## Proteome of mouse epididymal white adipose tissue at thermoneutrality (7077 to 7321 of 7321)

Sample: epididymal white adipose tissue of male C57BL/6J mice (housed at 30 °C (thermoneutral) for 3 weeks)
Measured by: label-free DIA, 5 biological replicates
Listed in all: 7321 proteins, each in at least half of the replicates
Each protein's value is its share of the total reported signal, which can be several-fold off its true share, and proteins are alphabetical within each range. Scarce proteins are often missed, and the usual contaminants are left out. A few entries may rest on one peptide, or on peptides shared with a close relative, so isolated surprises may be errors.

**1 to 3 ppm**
symbol	protein_name
Acot11	Acyl-coenzyme A thioesterase 11
Adat2	tRNA-specific adenosine deaminase 2
Adat3	Probable inactive tRNA-specific adenosine deaminase-like protein 3
Afmid	Kynurenine formamidase
Ankh	Mineralization regulator ANKH
Ap4s1	AP-4 complex subunit sigma-1
Apcdd1	Protein APCDD1
B9d1	B9 domain-containing protein 1
Bmal1	Basic helix-loop-helix ARNT-like protein 1
Casc3	Protein CASC3
Ccser2	Serine-rich coiled-coil domain-containing protein 2
Cdadc1	Cytidine and dCMP deaminase domain-containing protein 1
Cdr2	Cerebellar degeneration-related protein 2
Cldn3	Claudin-3
Clock	Circadian locomoter output cycles protein kaput
Cmtm7	CKLF-like MARVEL transmembrane domain-containing protein 7
Ctnnd2	Catenin delta-2
Cyp2c54	Cytochrome P450 2C54
Cyp2u1	Cytochrome P450 2U1
Daam2	Disheveled-associated activator of morphogenesis 2
Ddx50	ATP-dependent RNA helicase DDX50
Dmap1	DNA methyltransferase 1-associated protein 1
Dync2li1	Cytoplasmic dynein 2 light intermediate chain 1
Ercc1	DNA excision repair protein ERCC-1
Espn	Espin
Ets1	Protein C-ets-1
Fam53b	Protein FAM53B
Fbxw11	F-box/WD repeat-containing protein 11
Fcrla	Fc receptor-like A
Foxj3	Forkhead box protein J3
Galnt7	N-acetylgalactosaminyltransferase 7
Gdap1l1	Ganglioside-induced differentiation-associated protein 1-like 1
Haus2	HAUS augmin-like complex subunit 2
Hcar1	Hydroxycarboxylic acid receptor 1
Hivep2	Transcription factor HIVEP2
Hsd3b3	3 beta-hydroxysteroid dehydrogenase/Delta 5-->4-isomerase type 3
Iqcb1	IQ calmodulin-binding motif-containing protein 1
Kdm1b	Lysine-specific histone demethylase 1B
Kirrel3	Kin of IRRE-like protein 3
Llgl2	LLGL scribble cell polarity complex component 2
Lrrc14	Leucine-rich repeat-containing protein 14
Lysmd1	LysM and putative peptidoglycan-binding domain-containing protein 1
Mau2	MAU2 chromatid cohesion factor homolog
Maz	Myc-associated zinc finger protein
Mcub	Calcium uniporter regulatory subunit MCUb, mitochondrial
Med13	Mediator of RNA polymerase II transcription subunit 13
Med17	Mediator of RNA polymerase II transcription subunit 17
Mplkip	M-phase-specific PLK1-interacting protein
Mrpl34	Large ribosomal subunit protein bL34m
Mtfmt	Methionyl-tRNA formyltransferase, mitochondrial
Mtrf1	Peptide chain release factor 1, mitochondrial
Noc2l	Nucleolar complex protein 2 homolog
Nusap1	Nucleolar and spindle-associated protein 1
Ogfod2	2-oxoglutarate and iron-dependent oxygenase domain-containing protein 2
Pabir1	P2R1A-PPP2R2A-interacting phosphatase regulator 1
Pard3	Partitioning defective 3 homolog
Pknox1	Homeobox protein PKNOX1
Pkp2	Plakophilin-2
Pld5	Inactive phospholipase D5
Plin5	Perilipin-5
Plod2	Procollagen-lysine,2-oxoglutarate 5-dioxygenase 2
Pphln1	Periphilin-1
Prmt6	Protein arginine N-methyltransferase 6
Q8BGC1	UPF0489 protein C5orf22 homolog
Rabl2	Rab-like protein 2A
Rbfa	Putative ribosome-binding factor A, mitochondrial
Rbm26	RNA-binding protein 26
Sfswap	Splicing factor, suppressor of white-apricot homolog
Shroom4	Protein Shroom4
Slc31a1	High affinity copper uptake protein 1
Slc39a14	Metal cation symporter ZIP14
Smc6	Structural maintenance of chromosomes protein 6
Smim12	Small integral membrane protein 12
Spen	Msx2-interacting protein
Tmcc1	Transmembrane and coiled-coil domains protein 1
Tp53bp2	Apoptosis-stimulating of p53 protein 2
Triap1	TP53-regulated inhibitor of apoptosis 1
Trmt61a	tRNA (adenine(58)-N(1))-methyltransferase catalytic subunit TRMT61A
Tspan18	Tetraspanin-18
Tspan5	Tetraspanin-5
Ttc32	Tetratricopeptide repeat protein 32
Uba52	Ubiquitin-ribosomal protein eL40 fusion protein
Upb1	Beta-ureidopropionase
Usp30	Ubiquitin carboxyl-terminal hydrolase 30
Usp38	Ubiquitin carboxyl-terminal hydrolase 38
Utp6	U3 small nucleolar RNA-associated protein 6 homolog
Vcpkmt	Protein N-lysine methyltransferase METTL21D

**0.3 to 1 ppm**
gene	protein_name
Abt1	Activator of basal transcription 1
Acd	Adrenocortical dysplasia protein
Akap8l	A-kinase anchor protein 8-like
Ankrd10	Ankyrin repeat domain-containing protein 10
Aplf	Aprataxin and PNK-like factor
Ark2n	Protein ARK2N
Arl6ip4	ADP-ribosylation factor-like protein 6-interacting protein 4
Arvcf	Splicing regulator ARVCF
Asb13	Ankyrin repeat and SOCS box protein 13
Asgr2	Asialoglycoprotein receptor 2
Bbs5	BBSome complex member BBS5
Brd8	Bromodomain-containing protein 8
Ccdc136	Coiled-coil domain-containing protein 136
Ccdc61	Centrosomal protein CCDC61
Ccdc88a	Girdin
Cd276	CD276 antigen
Cd86	T-lymphocyte activation antigen CD86
Cdan1	Codanin-1
Cebpzos	Protein CEBPZOS
Cep20	Centrosomal protein 20
Cgn	Cingulin
Clec16a	Protein CLEC16A
Cln3	Battenin
Cptp	Ceramide-1-phosphate transfer protein
Crebbp	Histone lysine acetyltransferase CREBBP
Cyp2b19/Cyp2b10	Cytochrome P450 2B19
Cyp4a10/Cyp4a12a	Cytochrome P450 4A10
Dchs1	Protocadherin-16
Dcp2	m7GpppN-mRNA hydrolase
Ddx28	Probable ATP-dependent RNA helicase DDX28
Dgkq	Diacylglycerol kinase theta
Dhx34	Probable ATP-dependent RNA helicase DHX34
Dhx40	Probable ATP-dependent RNA helicase DHX40
Dus2	tRNA-dihydrouridine(20) synthase [NAD(P)+]-like
Dvl2	Segment polarity protein dishevelled homolog DVL-2
Dync2i2	Cytoplasmic dynein 2 intermediate chain 2
Eapp	E2F-associated phosphoprotein
Ebna1bp2	Probable rRNA-processing protein EBP2
Eef2kmt	Protein-lysine N-methyltransferase EEF2KMT
Eif2ak3	Eukaryotic translation initiation factor 2-alpha kinase 3
Eif2ak4	eIF-2-alpha kinase GCN2
Ercc4	DNA repair endonuclease XPF
Esr1	Estrogen receptor
Etnppl	Ethanolamine-phosphate phospho-lyase
Fam219a	Protein FAM219A
Flrt3	Leucine-rich repeat transmembrane protein FLRT3
Fundc1	FUN14 domain-containing protein 1
Gckr	Glucokinase regulatory protein
Gimap5	GTPase IMAP family member 5
Gins3	DNA replication complex GINS protein PSF3
Gpr108	Protein GPR108
H1-3	Histone H1.3
Herpud1	Homocysteine-responsive endoplasmic reticulum-resident ubiquitin-like domain member 1 protein
Herpud2	Homocysteine-responsive endoplasmic reticulum-resident ubiquitin-like domain member 2 protein
Higd1a	HIG1 domain family member 1A, mitochondrial
Hira	Protein HIRA
Htra3	Serine protease HTRA3
Id1	DNA-binding protein inhibitor ID-1
Ido2	Indoleamine 2,3-dioxygenase 2
Ift57	Intraflagellar transport protein 57 homolog
Igkv2-112	Immunoglobulin kappa variable 2-112
Ip6k1	Inositol hexakisphosphate kinase 1
Irf4	Interferon regulatory factor 4
Irf6	Interferon regulatory factor 6
Jade2	E3 ubiquitin-protein ligase Jade-2
Lrrc32	Transforming growth factor beta activator LRRC32
Lyar	Cell growth-regulating nucleolar protein
Mad2l1bp	MAD2L1-binding protein
Mapk7	Mitogen-activated protein kinase 7
Med8	Mediator of RNA polymerase II transcription subunit 8
Micall2/Micall1	MICAL-like protein 2
Mreg	Melanoregulin
Mt1	Metallothionein-1
Ndor1	NADPH-dependent diflavin oxidoreductase 1
Nin	Ninein
Nol6	Nucleolar protein 6
Notch3	Neurogenic locus notch homolog protein 3
Nphp1	Nephrocystin-1
Oasl2	2'-5'-oligoadenylate synthase-like protein 2
Osr2	Protein odd-skipped-related 2
Pcsk1n	ProSAAS
Phf14	PHD finger protein 14
Plau	Urokinase-type plasminogen activator
Plekha7	Pleckstrin homology domain-containing family A member 7
Plekhm1	Pleckstrin homology domain-containing family M member 1
Polrmt	DNA-directed RNA polymerase, mitochondrial
Prkch	Protein kinase C eta type
Prr14	Proline-rich protein 14
Ptpn13	Tyrosine-protein phosphatase non-receptor type 13
Q80WR5	UPF0688 protein C1orf174 homolog
Qpct	Glutaminyl-peptide cyclotransferase
Rbm33	RNA-binding protein 33
Rcbtb1	RCC1 and BTB domain-containing protein 1
Rell1	RELT-like protein 1
Rfc3	Replication factor C subunit 3
Rhbdf2	Inactive rhomboid protein 2
Rit1	GTP-binding protein Rit1
Rnase2b	Ribonuclease 2B
Rnf146	E3 ubiquitin-protein ligase RNF146
Rpusd2	Pseudouridylate synthase RPUSD2
Rpusd3	Mitochondrial mRNA pseudouridine synthase Rpusd3
Rufy2	RUN and FYVE domain-containing protein 2
Sap130	Histone deacetylase complex subunit SAP130
Scnm1	Sodium channel modifier 1
Sdhaf1	Succinate dehydrogenase assembly factor 1, mitochondrial
Setd2	Histone-lysine N-methyltransferase SETD2
Shb	SH2 domain-containing adapter protein B
Slc11a1	Natural resistance-associated macrophage protein 1
Slc7a8	Large neutral amino acids transporter small subunit 2
Slco1a1	Solute carrier organic anion transporter family member 1A1
Slco1b2	Solute carrier organic anion transporter family member 1B2
Smarcad1	SWI/SNF-related matrix-associated actin-dependent regulator of chromatin subfamily A containing DEAD/H box 1
Snx16	Sorting nexin-16
Stum	Protein stum homolog
Suz12	Polycomb protein Suz12
Tesk1	Dual specificity testis-specific protein kinase 1
Tfb2m	Dimethyladenosine transferase 2, mitochondrial
Tlk2	Serine/threonine-protein kinase tousled-like 2
Tmem219	Insulin-like growth factor-binding protein 3 receptor
Tmem9	Proton-transporting V-type ATPase complex assembly regulator TMEM9
Tpbgl	Trophoblast glycoprotein-like
Trim35	E3 ubiquitin-protein ligase TRIM35
Trmt1l	tRNA (guanine(27)-N(2))-dimethyltransferase
Trpm7	Transient receptor potential cation channel subfamily M member 7
Trpv4	Transient receptor potential cation channel subfamily V member 4
Tut4	Terminal uridylyltransferase 4
Ube2q2	Ubiquitin-conjugating enzyme E2 Q2
Uqcc5	Ubiquinol-cytochrome c reductase complex assembly factor 5
Usp12	Ubiquitin carboxyl-terminal hydrolase 12
Uxs1	UDP-glucuronic acid decarboxylase 1
Vangl1	Vang-like protein 1
Wdr6	tRNA (34-2'-O)-methyltransferase regulator WDR6
Wdr83	WD repeat domain-containing protein 83
Ybx2	Y-box-binding protein 2
Zcrb1	Zinc finger CCHC-type and RNA-binding motif-containing protein 1
Zdhhc17	Palmitoyltransferase ZDHHC17
Zfand5/Zfand6	AN1-type zinc finger protein 5
Znf385a	Zinc finger protein 385A
Znf451	E3 SUMO-protein ligase ZNF451

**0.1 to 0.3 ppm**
symbol	name
Cep120	Centrosomal protein of 120 kDa
Cfap410	Cilia- and flagella-associated protein 410
Cldn11	Claudin-11
Cspp1	Centrosome and spindle pole associated protein 1
Ctf1	Cardiotrophin-1
Dop1a	Protein DOP1A
Ly6h	Lymphocyte antigen 6H
Lyrm9	LYR motif-containing protein 9
Mt2	Metallothionein-2
Nrde2	Nuclear exosome regulator NRDE2
Nrip1	Nuclear receptor-interacting protein 1
Nupr1	Nuclear protein 1
Odad1	Outer dynein arm-docking complex subunit 1
Siglec12	Sialic acid-binding Ig-like lectin 12
Slc22a27	Solute carrier family 22 member 27
Syde1	Rho GTPase-activating protein SYDE1
Szt2	KICSTOR complex protein SZT2
Tpst1	Protein-tyrosine sulfotransferase 1
Trim42	Tripartite motif-containing protein 42